**Actin related protein 3 (ACTR3) in Macaca fascicularis**

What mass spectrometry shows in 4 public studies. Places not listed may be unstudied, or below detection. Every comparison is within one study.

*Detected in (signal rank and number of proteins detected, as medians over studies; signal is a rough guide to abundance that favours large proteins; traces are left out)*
- spinal cord	no. 360 of 5200 (1 study)
- cerebral cortex	no. 550 of 5300 (1 study)
- liver	no. 1200 of 4300 (1 study)
- sperm	no. 830 of 1500 (1 study)

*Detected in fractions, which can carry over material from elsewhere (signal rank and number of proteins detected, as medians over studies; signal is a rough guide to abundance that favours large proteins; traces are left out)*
- cerebral cortex, synaptosomes	no. 700 of 7900 (1 study)